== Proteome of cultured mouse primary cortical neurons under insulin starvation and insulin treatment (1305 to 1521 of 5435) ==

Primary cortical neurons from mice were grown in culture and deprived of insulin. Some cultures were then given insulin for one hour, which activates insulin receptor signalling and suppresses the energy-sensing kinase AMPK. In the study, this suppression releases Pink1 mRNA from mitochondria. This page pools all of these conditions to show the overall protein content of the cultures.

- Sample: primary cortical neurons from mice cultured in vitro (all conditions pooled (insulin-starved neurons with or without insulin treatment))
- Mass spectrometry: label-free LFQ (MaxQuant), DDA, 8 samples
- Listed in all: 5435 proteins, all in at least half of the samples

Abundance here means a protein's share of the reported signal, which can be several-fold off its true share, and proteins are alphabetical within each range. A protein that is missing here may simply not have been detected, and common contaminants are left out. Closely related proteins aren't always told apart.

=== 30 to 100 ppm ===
- Aacs (Acetoacetyl-CoA synthetase)
- Abi2 (Abl interactor 2)
- Acad9 (Complex I assembly factor ACAD9, mitochondrial)
- Aco1 (Cytoplasmic aconitate hydratase)
- Actl6b (Actin-like protein 6B)
- Afap1 (Actin filament-associated protein 1)
- Afg3l2 (Mitochondrial inner membrane m-AAA protease component AFG3L2)
- Aftph (Aftiphilin)
- Agap3 (Arf-GAP with GTPase, ANK repeat and PH domain-containing protein 3)
- Aifm1 (Apoptosis-inducing factor 1, mitochondrial)
- Akr7a2 (Aflatoxin B1 aldehyde reductase member 2)
- Ap1g1 (AP-1 complex subunit gamma-1)
- Ap3m2 (AP-3 complex subunit mu-2)
- Apoe (Apolipoprotein E)
- Apoo (MICOS complex subunit Mic26)
- Arhgef7 (Rho guanine nucleotide exchange factor 7)
- Arl1 (ADP-ribosylation factor-like protein 1)
- Arl15 (ADP-ribosylation factor-like protein 15)
- Arl6ip1 (ADP-ribosylation factor-like protein 6-interacting protein 1)
- Armc1 (Armadillo repeat-containing protein 1)
- Armcx2 (Armadillo repeat-containing X-linked protein 2)
- Atad1 (Outer mitochondrial transmembrane helix translocase)
- Atox1 (Copper transport protein ATOX1)
- Atp6v1d (V-type proton ATPase subunit D)
- Bcl2l13 (Bcl-2-like protein 13)
- Bclaf1 (Bcl-2-associated transcription factor 1)
- Bin1 (Myc box-dependent-interacting protein 1)
- Blmh (Bleomycin hydrolase)
- Brix1 (Ribosome biogenesis protein BRX1 homolog)
- Bud31 (Protein BUD31 homolog)
- Cadm3 (Cell adhesion molecule 3)
- Cadps (Calcium-dependent secretion activator 1)
- Camk2a (Calcium/calmodulin-dependent protein kinase type II subunit alpha)
- Chchd2 (Coiled-coil-helix-coiled-coil-helix domain-containing protein 2)
- Chchd3 (Coiled-coil-helix-coiled-coil-helix domain containing 3)
- Chtop (Chromatin target of PRMT1 protein)
- Clasp2 (CLIP associating protein 2)
- Clns1a (Methylosome subunit pICln)
- Clpp (ATP-dependent Clp protease proteolytic subunit, mitochondrial)
- Cndp2 (Cytosolic non-specific dipeptidase)
- Cnot1 (CCR4-NOT transcription complex subunit 1)
- Cnpy2 (Protein canopy homolog 2)
- Coa3 (Cytochrome c oxidase assembly factor 3 homolog, mitochondrial)
- Copg2 (Coatomer subunit gamma-2)
- Cops3 (COP9 signalosome complex subunit 3)
- Cops4 (COP9 signalosome complex subunit 4)
- Cpe (Carboxypeptidase E)
- Cplx2 (Complexin-2)
- Csnk1e (Casein kinase I isoform epsilon)
- Cul3 (Cullin-3)
- Ddx42 (ATP-dependent RNA helicase DDX42)
- Dmxl2 (DmX-like protein 2)
- Dnmt3a (DNA (cytosine-5)-methyltransferase 3A)
- Ech1 (Delta(3,5)-Delta(2,4)-dienoyl-CoA isomerase, mitochondrial)
- Eif1ax (Eukaryotic translation initiation factor 1A, X-chromosomal)
- Eif1b/Eif1 (Eukaryotic translation initiation factor 1b)
- Eif3b (Eukaryotic translation initiation factor 3 subunit B)
- Eif3i (Eukaryotic translation initiation factor 3 subunit I)
- Eif4b (Eukaryotic translation initiation factor 4B)
- Eif4e (Eukaryotic translation initiation factor 4E)
- Eif5b (Eukaryotic translation initiation factor 5B)
- Elavl2 (ELAV-like protein 2)
- Elovl5 (Very long chain fatty acid elongase 5)
- Emc7 (Endoplasmic reticulum membrane protein complex subunit 7)
- Eny2 (Transcription and mRNA export factor ENY2)
- Eps15l1 (Epidermal growth factor receptor substrate 15-like 1)
- Eral1 (GTPase Era, mitochondrial)
- Esd (S-formylglutathione hydrolase)
- Ewsr1 (RNA-binding protein EWS)
- Fam210b (Protein FAM210B, mitochondrial)
- Fam98b (Protein FAM98B)
- Farsb (Phenylalanine--tRNA ligase beta subunit)
- Fbll1 (RNA 2'-O-methyltransferase FBLL1)
- Fkbp2 (Peptidyl-prolyl cis-trans isomerase FKBP2)
- Fkbp3 (Peptidyl-prolyl cis-trans isomerase FKBP3)
- Flna (Filamin-A)
- Fubp1 (Far upstream element-binding protein 1)
- Fubp3 (Far upstream element (FUSE) binding protein 3)
- Gabarapl2 (Gamma-aminobutyric acid receptor-associated protein-like 2)
- Gga1 (ADP-ribosylation factor-binding protein GGA1)
- Glod4 (Glyoxalase domain-containing protein 4)
- Gnai3 (Guanine nucleotide-binding protein G(i) subunit alpha-3)
- Gnb4 (Guanine nucleotide-binding protein subunit beta-4)
- Gphn (Gephyrin)
- Gprin1 (G protein-regulated inducer of neurite outgrowth 1)
- Grb2 (Growth factor receptor-bound protein 2)
- Gucy1b1 (Guanylate cyclase soluble subunit beta-1)
- Hdgf (Hepatoma-derived growth factor)
- Heatr5b (HEAT repeat-containing protein 5B)
- Hip1 (Huntingtin-interacting protein 1)
- Hmga1 (High mobility group protein HMG-I/HMG-Y)
- Hsph1 (Heat shock protein 105 kDa)
- Igsf3 (Immunoglobulin superfamily member 3)
- Ilk (Scaffold protein ILK)
- Impdh2 (Inosine-5'-monophosphate dehydrogenase 2)
- Ipo4 (Importin-4)
- Irgq (Immunity-related GTPase family Q protein)
- Ivd (Isovaleryl-CoA dehydrogenase, mitochondrial)
- Kgd4 (Alpha-ketoglutarate dehydrogenase component 4)
- Kif21a (Kinesin-like protein KIF21A)
- Kifap3 (Kinesin-associated protein 3)
- Ktn1 (Kinectin)
- Larp1 (La-related protein 1)
- Lima1 (LIM domain and actin-binding protein 1)
- Lrrc40 (Leucine-rich repeat-containing protein 40)
- Lrrc47 (Leucine-rich repeat-containing protein 47)
- Lss (Lanosterol synthase)
- Manf (Mesencephalic astrocyte-derived neurotrophic factor)
- Map4k4 (Mitogen-activated protein kinase kinase kinase kinase 4)
- Mllt11 (Protein AF1q)
- Mpp3 (MAGUK p55 subfamily member 3)
- Mrpl2 (Large ribosomal subunit protein uL2m)
- Mrps30 (Large ribosomal subunit protein mL65)
- Mrps5 (Small ribosomal subunit protein uS5m)
- Mtco1 (Cytochrome c oxidase subunit 1)
- Myh9 (Myosin-9)
- Naxd (ATP-dependent (S)-NAD(P)H-hydrate dehydratase)
- Ncstn (Nicastrin)
- Ndufa2 (NADH dehydrogenase [ubiquinone] 1 alpha subcomplex subunit 2)
- Ndufa6 (NADH dehydrogenase [ubiquinone] 1 alpha subcomplex subunit 6)
- Ndufaf5 (Arginine-hydroxylase NDUFAF5, mitochondrial)
- Ndufb11 (NADH dehydrogenase [ubiquinone] 1 beta subcomplex subunit 11, mitochondrial)
- Ndufb5 (NADH dehydrogenase [ubiquinone] 1 beta subcomplex subunit 5, mitochondrial)
- Ndufs7 (NADH dehydrogenase [ubiquinone] iron-sulfur protein 7, mitochondrial)
- Nedd4l (E3 ubiquitin-protein ligase NEDD4-like)
- Nes (Nestin)
- Nf1 (Neurofibromin)
- Nipsnap2 (Protein NipSnap homolog 2)
- Noc3l (Nucleolar complex protein 3 homolog)
- Nr2f1 (COUP transcription factor 1)
- Nsd1 (Histone-lysine N-methyltransferase, H3 lysine-36 specific)
- Nsfl1c (NSFL1 cofactor p47)
- Nudc (Nuclear migration protein nudC)
- Nup205 (Nucleoporin 205)
- Nup210 (Nuclear pore membrane glycoprotein 210)
- Ogfr (Opioid growth factor receptor)
- Osbpl9 (Oxysterol-binding protein-related protein 9)
- Parp1 (Poly [ADP-ribose] polymerase 1)
- Pcdhb17 (Protocadherin beta-18)
- Pdap1 (28 kDa heat- and acid-stable phosphoprotein)
- Pdcd6 (Programmed cell death protein 6)
- Pdcd6ip (Programmed cell death 6-interacting protein)
- Pde2a (cGMP-dependent 3',5'-cyclic phosphodiesterase)
- Pdpk1 (3-phosphoinositide-dependent protein kinase 1)
- Pfdn2 (Prefoldin subunit 2)
- Pfdn6 (Prefoldin subunit 6)
- Pgam5 (Serine/threonine-protein phosphatase PGAM5, mitochondrial)
- Pin1 (Peptidyl-prolyl cis-trans isomerase NIMA-interacting 1)
- Pnn (Pinin)
- Ppp1r1a (Protein phosphatase 1 regulatory subunit 1A)
- Ppp2r2d (Serine/threonine-protein phosphatase 2A 55 kDa regulatory subunit B delta isoform)
- Ppp5c (Serine/threonine-protein phosphatase 5)
- Prkca (Protein kinase C alpha type)
- Prps1 (Ribose-phosphate pyrophosphokinase 1)
- Prrt2 (Proline-rich transmembrane protein 2)
- Psap (Prosaposin)
- Psd3 (PH and SEC7 domain-containing protein 3)
- Ptpro (Receptor-type tyrosine-protein phosphatase O)
- Rab18 (Ras-related protein Rab-18)
- Rab21 (Ras-related protein Rab-21)
- Rac3 (Ras-related C3 botulinum toxin substrate 3)
- Rbfox1 (RNA binding protein fox-1 homolog 1)
- Rdh11 (Retinol dehydrogenase 11)
- Relch (RAB11-binding protein RELCH)
- Rnpep (Aminopeptidase B)
- Rnps1 (RNA-binding protein with serine-rich domain 1)
- Rras2 (Ras-related protein R-Ras2)
- Rsl1d1 (Ribosomal L1 domain-containing protein 1)
- Sae1 (SUMO-activating enzyme subunit 1)
- Sarnp (SAP domain-containing ribonucleoprotein)
- Scpep1 (Retinoid-inducible serine carboxypeptidase)
- Sdf2 (Stromal cell-derived factor 2)
- Sec24c (SEC24 homolog C, COPII coat complex component)
- Septin6 (Septin-6)
- Sez6l2 (Seizure 6-like protein 2)
- Sf3a3 (Splicing factor 3A subunit 3)
- Sf3b5 (Splicing factor 3B subunit 5)
- Sh3bgrl3 (SH3 domain-binding glutamic acid-rich-like protein 3)
- Slc7a5 (Large neutral amino acids transporter small subunit 1)
- Smad4 (Mothers against decapentaplegic homolog 4)
- Smarcc2 (SWI/SNF complex subunit SMARCC2)
- Smc1a (Structural maintenance of chromosomes protein 1A)
- Smc3 (Structural maintenance of chromosomes protein 3)
- Snap47 (Synaptosomal-associated protein 47)
- Snrpc (U1 small nuclear ribonucleoprotein C)
- Snx12 (Sorting nexin-12)
- Snx6 (Sorting nexin-6)
- Spcs1 (Signal peptidase complex subunit 1)
- Spryd4 (SPRY domain-containing protein 4)
- Sptbn2 (Spectrin beta chain)
- Stx7 (Syntaxin-7)
- Sugt1 (Protein SGT1 homolog)
- Syvn1 (E3 ubiquitin-protein ligase synoviolin)
- Tex10 (Testis-expressed protein 10)
- Tm9sf2 (Transmembrane 9 superfamily member 2)
- Tm9sf3 (Transmembrane 9 superfamily member 3)
- Tm9sf4 (Transmembrane 9 superfamily member 4)
- Tmem167a (Protein kish-A)
- Tmx1 (Thioredoxin-related transmembrane protein 1)
- Tnpo3 (Transportin-3)
- Tom1l2 (TOM1-like protein 2)
- Tomm20 (Mitochondrial import receptor subunit TOM20 homolog)
- Tomm5 (Mitochondrial import receptor subunit TOM5 homolog)
- Tor1a (Torsin-1A)
- Tp53bp1 (TP53-binding protein 1)
- Tpd52l2 (Tumor protein D54)
- Trim2 (Tripartite motif-containing protein 2)
- Trnt1 (CCA tRNA nucleotidyltransferase 1, mitochondrial)
- Txndc12 (Thioredoxin domain-containing protein 12)
- Txnrd2 (Thioredoxin reductase 2, mitochondrial)
- Ube2i (SUMO-conjugating enzyme UBC9)
- Vac14 (Protein VAC14 homolog)
- Wdr47 (WD repeat-containing protein 47)
- Wdr7 (WD repeat-containing protein 7)
- Yars (Tyrosine--tRNA ligase)
- Ykt6 (Synaptobrevin homolog YKT6)
- Zng1 (Zinc-regulated GTPase metalloprotein activator 1)